Title: Vibrio cholerae dnaJ (Chaperone protein DnaJ) [O34242]

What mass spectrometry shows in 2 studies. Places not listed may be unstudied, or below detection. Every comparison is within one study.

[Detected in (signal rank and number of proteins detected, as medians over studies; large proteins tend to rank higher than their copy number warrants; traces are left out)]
• cultured cells [no. 190 of 2200 (1 study)]

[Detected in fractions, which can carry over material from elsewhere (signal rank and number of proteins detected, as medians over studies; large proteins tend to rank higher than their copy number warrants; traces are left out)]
• cultured cells, membranes [no. 160 of 1700 (1 study)]

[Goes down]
• Vibrio cholerae cells | rpoN knockout vs wild type | 1.3x (n=4)